# Homo sapiens General transcription and DNA repair factor IIH helicase/translocase subunit XPB (ERCC3) [P19447] (entries 1 to 193 of 387)

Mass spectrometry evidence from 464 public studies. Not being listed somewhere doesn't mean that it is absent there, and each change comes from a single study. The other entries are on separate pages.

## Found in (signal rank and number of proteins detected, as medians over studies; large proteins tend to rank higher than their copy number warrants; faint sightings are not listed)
MDA-MB-231-LM2 cells  #910 of 5600 (1 study)
LM2 cells  #1200 of 7400 (1 study)
SU.86.86 cells  #1500 of 7900 (1 study)
KYSE-270 cells  #1500 of 8300 (1 study)
SK-BR-3 cells  #1200 of 5600 (1 study)
D283 Med cells  #1700 of 9600 (1 study)
TEX cells  #1500 of 6800 (1 study)
NCI-H1568 cells  #1600 of 7200 (1 study)
BE(2)-C cells  #1700 of 7400 (1 study)
fibroblasts (Homo sapiens with Human betaherpesvirus 5)  #1600 of 6900 (1 study)
ovarian clear cell carcinoma cells  #1600 of 6100 (1 study)
fibroblasts (Homo sapiens with Murine respirovirus)  #1700 of 7300 (1 study)
MEL202 R625G-DEG cells  #1800 of 7900 (1 study)
NALM-6 cells  #1900 of 8100 (1 study)
testis  #1600 of 5700 (1 study)
renal proximal tubular epithelial cells  #1900 of 7500 (1 study)
RKO cells  #1700 of 5900 (7 studies, 530 to 2700)
renal proximal tubular epithelial cells (Homo sapiens with BK polyomavirus)  #2000 of 7500 (1 study)
cultured breast cell line  #1900 of 6900 (1 study)
GSC456 glioblastoma stem cells  #2000 of 7000 (1 study)
urothelial cells (Homo sapiens with BK polyomavirus)  #2100 of 7500 (1 study)
T-ALL cells  #2100 of 7500 (1 study)
HFFF-TERT fibroblasts (Homo sapiens with human cytomegalovirus)  #1800 of 5800 (1 study)
ES-2 cells  #1700 of 4800 (1 study)
AsPC-1 cells  #2100 of 6700 (1 study)
KBM-7 cells  #2200 of 7500 (1 study)
urothelial cells  #2200 of 7500 (1 study)
OVCAR-8 cells  #2100 of 6600 (1 study)
NIH:OVCAR-3 cells  #1800 of 4900 (1 study)
1BR3-hTERT cells  #2200 of 7400 (1 study)
JHOC-5 cells  #2200 of 6900 (2 studies, 1700 to 2600)
fibroblasts  #2200 of 7300 (3 studies, 1700 to 3000)
Calu-3 cells  #2300 of 7400 (1 study)
colon organoids  #2300 of 7500 (1 study)
BT-474 cells  #2400 of 7700 (2 studies, 1200 to 3600)
HT-1080 cells  #2500 of 8500 (2 studies, 2200 to 2800)
cervical squamous cell carcinoma cells  #2200 of 6300 (1 study)
NCI-H929 cells  #2600 of 8500 (1 study)
Flp-In T-REx 293 cells  #2500 of 8300 (1 study)
low-grade serous ovarian cancer cells  #1600 of 3400 (1 study)
SNU-C5 cells (Homo sapiens with Escherichia coli)  #2700 of 9100 (1 study)
NCI-H660 cells  #2700 of 9500 (1 study)
N/TERT-1 keratinocytes  #2400 of 6900 (1 study)
293T cells (Homo sapiens with Severe acute respiratory syndrome coronavirus 2)  #2500 of 7600 (1 study)
glioma stem cells  #2600 of 8500 (2 studies, 1400 to 3900)
293T cells  #2500 of 7600 (1 study)
HaCaT cells (Homo sapiens with Human alphaherpesvirus 1)  #2300 of 6600 (1 study)
Hep3B2.1-7 cells  #2300 of 6600 (1 study)
SUM159PT cells  #2200 of 6000 (4 studies, 1100 to 3500)
SK-MEL-239 cells  #2000 of 4700 (1 study)
KM12 cells  #2400 of 6700 (1 study)
IGROV1 cells  #2100 of 5200 (1 study)
HMC3 cells  #2700 of 8100 (2 studies, 2300 to 3000)
HFFF-TERT fibroblasts  #2500 of 6900 (2 studies, 2300 to 2700)
COR-L24 cells  #2800 of 8500 (1 study)
BT-20 cells  #2700 of 8100 (1 study)
OE33 cells  #1800 of 3700 (1 study)
HFFF-TERT fibroblasts (Homo sapiens with Vaccinia virus)  #2500 of 6900 (2 studies, 2300 to 2700)
Huh7 cells (Homo sapiens with Severe acute respiratory syndrome coronavirus 2)  #2600 of 7600 (1 study)
SNU-C5 cells  #2700 of 8000 (1 study)
mesangial cells  #2500 of 6800 (1 study)
luminal progenitor cells  #2300 of 5800 (1 study)
KURAMOCHI cells  #2200 of 5100 (1 study)
SNU-423 cells  #2500 of 6600 (1 study)
TIG-3 cells  #2500 of 6700 (1 study)
CaOV3 cells  #2200 of 5000 (1 study)
HFFF-TERT fibroblasts (Homo sapiens with Human betaherpesvirus 5)  #2600 of 7000 (2 studies, 1700 to 3500)
TT cells  #2800 of 8100 (1 study)
ARPE-19 cells  #2600 of 6600 (2 studies, 2400 to 2700)
valve interstitial cells  #2800 of 7600 (1 study)
Calu-3 cells (Homo sapiens with Severe acute respiratory syndrome coronavirus 2)  #2700 of 7400 (2 studies, 2600 to 2900)
lentoid bodies  #3000 of 8700 (1 study)
H460 cells  #2200 of 4800 (2 studies, 1400 to 3000)
OVSAHO cells  #2300 of 5000 (1 study)
Caco-2 cells (Homo sapiens with Severe acute respiratory syndrome coronavirus 2)  #2800 of 7400 (1 study)
SW480 and SW620 cells  #2000 of 3700 (1 study)
Hs 578T cells  #2500 of 5800 (1 study)
MDA-MB-231 cells  #2500 of 5900 (19 studies, middle half 2100 to 3600)
keratinocytes  #2300 of 4900 (1 study)
NB1 cells  #3000 of 8300 (2 studies, 2200 to 3800)
RC-K8 cells  #3000 of 7800 (1 study)
SK-OV-3 cells  #2400 of 4900 (1 study)
HLE-B3 cells  #2300 of 4600 (1 study)
T47D cells  #2700 of 6200 (2 studies, 1500 to 3900)
embryoid bodies  #3300 of 9500 (1 study)
Caco-2 cells  #2800 of 6800 (3 studies, 2400 to 3400)
A-498 cells  #3000 of 7400 (1 study)
HCCLM3 cells  #2600 of 5800 (1 study)
A549-ACE2 cells  #2800 of 6300 (1 study)
A549-ACE2 cells (Homo sapiens with Severe acute respiratory syndrome coronavirus 2)  #2800 of 6300 (1 study)
MIA PaCa-2 cells  #2700 of 6100 (7 studies, 1900 to 3600)
U-87 MG cells  #3100 of 7900 (2 studies, 2700 to 3500)
Ewing sarcoma cells  #3000 of 7300 (1 study)
OCI-Ly1 cells  #3100 of 7900 (1 study)
U2OS cells  #2900 of 6700 (11 studies, middle half 2400 to 4000)
451Lu cells  #2200 of 4000 (1 study)
THP-1 macrophages (Homo sapiens with Vaccinia virus)  #3000 of 7200 (1 study)
iPSC-derived microglia  #3000 of 6700 (2 studies, 2700 to 3200)
iPSC-derived endothelial cells  #3000 of 6700 (1 study)
skin-derived mast cells  #2300 of 4100 (1 study)
A2780 cells  #2800 of 6100 (2 studies, 1700 to 4000)
DAOY cells  #3000 of 7000 (1 study)
embryonic stem cells  #3300 of 8000 (4 studies, 2700 to 4200)
KM12L4a cells  #2800 of 5600 (1 study)
hTERT RPE-1 cells  #3100 of 7100 (1 study)
QBI-293 cells  #3100 of 7000 (1 study)
LNCaP cells  #3000 of 6600 (3 studies, 2600 to 4500)
LS180 cells  #3800 of 11000 (1 study)
SK-MEL-28 cells  #3800 of 11000 (1 study)
Jurkat cells  #3200 of 7500 (9 studies, middle half 2500 to 3600)
A549 cells (Homo sapiens with Influenza A virus)  #3500 of 8800 (2 studies, 1800 to 5200)
kidney tubular epithelial cells  #3600 of 9200 (1 study)
VCaP cells  #3100 of 7100 (1 study)
mammary xenograft tumor (Homo sapiens with Mus musculus)  #3400 of 8100 (1 study)
K562 cells  #3100 of 6900 (17 studies, middle half 2700 to 3800)
MDA-MB-468 cells  #3100 of 6700 (3 studies, 1300 to 3300)
MM.1S cells  #3200 of 7100 (2 studies, 2200 to 4100)
LS174T cells  #2900 of 6000 (1 study)
OMM2.3 cells  #2200 of 3300 (1 study)
SK-MEL-2 cells  #3100 of 6600 (1 study)
Panc 10.05 cells  #2900 of 5500 (1 study)
U1 cells (Homo sapiens with Human immunodeficiency virus 1)  #3100 of 6400 (1 study)
SH-SY5Y cells  #3400 of 7500 (11 studies, middle half 2600 to 3800)
GAMG cells  #3200 of 7000 (2 studies, 2800 to 3700)
A673 cells  #3100 of 6300 (1 study)
osteosarcoma cells  #3300 of 7100 (1 study)
peripheral blood leukemia cells  #2900 of 5600 (3 studies, 2800 to 3800)
iPSC-derived neural cells  #3600 of 8300 (1 study)
HEK293 cells  #3300 of 7100 (29 studies, middle half 2500 to 3800)
cardiac organoids  #3200 of 6600 (1 study)
HAP1 cells  #3300 of 7100 (9 studies, middle half 3100 to 3800)
PSN1 cells  #3700 of 8900 (1 study)
1321N1 cells  #4100 of 11000 (1 study)
foreskin fibroblasts  #3800 of 9000 (1 study)
MCF7 and T47D cells  #3400 of 7400 (1 study)
WM239A cells  #3400 of 7200 (1 study)
NBL-S cells  #2500 of 3900 (1 study)
PANC-1 cells  #3400 of 7200 (4 studies, 2800 to 4600)
JJN-3 cells  #3700 of 8400 (1 study)
SW620 cells  #3300 of 6800 (3 studies, 3200 to 4000)
HepG2 cells  #3500 of 7700 (13 studies, middle half 2700 to 4100)
T cells  #2700 of 4400 (1 study)
Ramos cells  #3300 of 6700 (2 studies, 3000 to 3700)
OV81.2 cells  #3400 of 7200 (1 study)
KCNR cells  #3800 of 8700 (1 study)
OV231 cells  #3400 of 7200 (1 study)
LPS141 cells  #3300 of 6600 (1 study)
K029A cells  #3300 of 6600 (1 study)
cultured cancer cells  #3800 of 8300 (1 study)
CD34+ hematopoietic stem/progenitor cells  #3400 of 7000 (1 study)
SK-N-BE(2) cells (Homo sapiens with Human alphaherpesvirus 3)  #3100 of 5600 (1 study)
iPSC-derived macrophages  #4000 of 9100 (1 study)
HUVEC  #3600 of 7500 (4 studies, 2800 to 4600)
Mast97 cells  #3900 of 8700 (1 study)
MOLT-4 cells  #3300 of 6100 (1 study)
HFFF2 cells (Homo sapiens with Human betaherpesvirus 5)  #3400 of 6800 (1 study)
T24 cells  #3700 of 7700 (2 studies, 3000 to 4400)
trophectoderm-like cells  #3900 of 8600 (1 study)
acute myeloid leukemia cells  #2700 of 4300 (1 study)
SK-N-BE(2) cells  #3400 of 6600 (2 studies, 3000 to 3800)
A375 cells  #3800 of 8000 (4 studies, 3500 to 4700)
U937 cells  #3500 of 6800 (2 studies, 3400 to 3500)
melanoma  #3600 of 7400 (2 studies, 2200 to 5100)
MCF10A cells  #3600 of 7200 (5 studies, 1100 to 3900)
MUTZ-3 cells  #2700 of 4200 (1 study)
A549 cells (Homo sapiens with Human adenovirus C serotype 5)  #3200 of 5600 (1 study)
mammary epithelial and breast cancer cell lines  #2800 of 4300 (1 study)
Kasumi-1 cells  #2800 of 4500 (2 studies, 2100 to 3600)
HCT116 cells  #3500 of 6700 (17 studies, middle half 2700 to 3900)
MFM223 and MDA-MB-231 cells  #3600 of 6900 (1 study)
LNCaP AI cells  #3500 of 6700 (1 study)
MCF-7 cells  #3500 of 6900 (15 studies, middle half 2900 to 3800)
osteoblasts  #3600 of 7100 (1 study)
gastric cancer cell lines  #3700 of 7500 (1 study)
PEO1 cells  #3400 of 6300 (1 study)
peripheral blood AML blasts  #3200 of 5500 (1 study)
KG-1 cells  #3300 of 6000 (1 study)
HEK293T cells  #3600 of 7000 (22 studies, middle half 3000 to 4200)
CD4+CCR6+ T cells  #3000 of 5000 (1 study)
Flp-In 293 cells  #3800 of 7700 (1 study)
pancreatic tumor  #3900 of 8200 (2 studies, 3500 to 4300)
HL-60 cells  #3300 of 5700 (3 studies, 2400 to 3400)
BT-549 cells  #3700 of 7200 (2 studies, 3600 to 3700)
HaCaT cells  #4000 of 8400 (3 studies, 2300 to 4400)
pleura  #3200 of 5500 (1 study)
lung microvascular endothelial cells  #2900 of 4600 (1 study)
OVCAR-3 cells  #4000 of 8700 (2 studies, 3400 to 4700)
giant cell tumor of bone cells  #3600 of 7000 (1 study)
SW1463 cells  #4000 of 8600 (1 study)
tumor pericytes  #3200 of 5600 (1 study)
VL-17A cells  #3400 of 6100 (1 study)
MOLM-13 cells  #3800 of 7600 (2 studies, 3800 to 3900)
MAST109 cells  #4100 of 8700 (1 study)